## Lipids and fatty acids of freeze-dried sweet basil leaves (Ocimum basilicum), negative-ion reversed-phase LC-MS

Sweet basil leaves from a grocery store were rinsed, chopped, freeze-dried and ground, and lipids were profiled by reversed-phase LC with quadrupole time-of-flight mass spectrometry in negative ion mode. This mode favours free fatty acids and anionic lipids, including the chloroplast sulfolipid sulfoquinovosyldiacylglycerol (SQDG) and phosphatidylglycerol.

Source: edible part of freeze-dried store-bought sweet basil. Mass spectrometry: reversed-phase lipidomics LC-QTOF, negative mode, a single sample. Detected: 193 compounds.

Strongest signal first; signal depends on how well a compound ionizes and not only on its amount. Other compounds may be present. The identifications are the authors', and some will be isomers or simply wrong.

- Linolenic acid
- SQDG 16:0_18:3
- MGDG 18:3_18:3
- SQDG 18:3_18:3
- PG 16:0_16:1
- SQDG 16:0_16:0
- PG 16:1_18:3
- PG 16:0_16:0
- Linoleic acid
- PI 16:0_18:2
- PI 16:0_18:3
- PG 16:0_18:3
- SQDG 16:0_18:2
- SQDG 18:2_18:3
- PG 16:0_18:2
- Oleic acid
- Arachidic acid
- Cer 18:1;O3/24:0
- SQDG 18:0_18:3
- PE 16:0_18:3
- PE 34:2
- Cer 19:1;O3/24:0
- HexCer 18:1;O3/24:0;O
- MGDG 18:2_18:3
- HexCer 18:1;O3/22:0;O
- PC 34:2
- FA 34:0
- PG 16:0_18:1
- SQDG 18:1_18:3
- FA 22:0
- Cer 18:1;O3/22:0
- FA 24:0
- LPG 16:1
- SQDG 17:0_18:3
- PC 41:1
- SQDG 15:1_16:0
- PE 18:2_18:3
- PG 15:1_16:0
- PE 18:2_18:2
- PC 39:1
- SQDG 16:0_16:1
- MGDG 16:0_18:3
- PG 16:1_16:1
- PI 16:0_18:1
- Cer 18:1;O3/26:0
- LPE 16:0
- Cer 18:1;O3/23:0
- PI 18:0_18:3
- Juniperic acid
- HexCer 18:1;O3/26:0;O
- FA 30:0
- PC 36:4
- Cer 19:1;O3/22:0
- FA 32:0
- PI 18:2_18:3
- Cer 18:1;O3/25:0
- PI 18:0_18:2
- HexCer 18:1;O3/16:0;O
- PE 18:3_18:3
- PG 18:0_16:1
- PC 34:1
- PC 36:3
- Montanic acid
- HexCer 18:1;O3/18:0;O
- FA 36:0
- HexCer 18:1;O3/25:0;O
- Cer 19:1;O3/26:0
- PC 43:1
- PI 18:2_18:2
- PS 18:3_20:0
- SQDG 14:0_16:0
- PG 15:1_16:1
- FA 23:0
- SQDG 16:1_18:3
- PE 36:2
- PC 36:5
- Cer 19:1;O3/25:0
- PE 34:1
- HexCer 18:1;O3/23:0;O
- Cer 18:0;O3/24:0
- FA 20:1
- Cer 18:1;O3/27:0
- MGDG 18:1_18:3
- PG 16:1_17:0
- LPE 18:2
- PE 18:0_18:3
- HexCer 18:1;O3/27:0;O
- HexCer 18:1;O3/20:0;O
- SQDG 33:1
- LPC 18:2
- PI 18:3_18:3
- Cer 19:1;O3/23:0
- PC 16:0_18:3
- SQDG 33:3
- LPG 18:2
- DLCL 36:6
- FA 37:0
- FA 21:0
- PS 16:0_18:3
- PC 37:1
- Erucic acid
- SQDG 38:6
- LPG 16:0
- Cer 19:0;O3/24:0
- HexCer 18:1;O3/21:0;O
- LPE 18:3
- PC 35:4
- PG 18:2_18:3
- PE 36:3
- SQDG 14:0_18:3
- PG 18:3_18:3
- PE 18:2_20:0
- MGDG 16:0_18:2
- PE 36:1
- HBMP 16:0_18:2_18:3
- LPC 18:0
- LPE 20:0
- Cer 18:1;O3/20:0
- PC 36:2
- LPC 16:0
- PE 18:3_20:0
- PG 18:2_18:2
- FA 29:0
- PE 38:2
- LPE 18:0
- FA 31:0
- PI 18:0_18:1
- Cer 19:1;O3/20:0
- PC 18:1_18:2
- LPI 18:2
- LPI 16:0
- FA 20:2
- LPC 18:1
- PC 18:2_18:3
- PE 18:0_22:6
- PC 18:3_18:3
- Dihomo-gamma-linolenic acid
- HBMP 16:0_18:2_18:2
- SM 40:1;O2
- PI 15:0_18:3
- PE 17:0_18:2
- PS 16:0_18:2
- Cer 18:1;O2/16:0
- PC 16:0_20:3
- PI 15:0_18:2
- SM 38:1;O2
- PI 17:0_18:2
- AcylGlcADG 16:0_16:0_18:2
- PC 34:3
- HexCer 14:1;O2/20:0;O
- PE 18:3_20:2
- PC 32:0
- Cer 42:1;O2
- FA 32:1
- PC 40:6
- PE 15:0_18:2
- LPE 17:1
- PG 18:1_18:2
- FA 27:0
- AcylGlcADG 16:0_16:0_18:3
- GlcADG 16:0_18:3
- PS 18:0_18:2
- PC 40:4
- PC 18:1_18:1
- PC 18:0_20:3
- Cer 18:0;O3/16:0
- PC 32:1
- PE 18:2_20:2
- GlcCer 18:1;O2/22:0
- PC 38:3
- PE 18:2_23:0
- FA 38:0
- PC 37:2
- Cer 40:1;O2
- FA 22:2
- SM 42:1;O2
- PC 33:2
- FA 26:1
- PI 14:0_18:1
- Cer 34:0;O2
- PC 36:1
- PC 35:2
- Cer 18:1;O2/24:0
- Cer 34:1;O2
- PI 18:0_20:3
- Cer 41:1;O2
- Cer 39:1;O2
- SM 39:1;O2
- PC 18:0_18:1
- PC 16:0_16:0
- PC 16:0_16:1
- PC 35:1
- LPC 22:5

The profile is dominated by chloroplast membrane lipids: SQDG, monogalactosyldiacylglycerol 18:3_18:3 and phosphatidylglycerols carrying 16:1, a chain characteristic of thylakoid phosphatidylglycerol. Free alpha-linolenic acid ranks first; it is the main leaf fatty acid but is also liberated by lipases when leaf tissue is disrupted.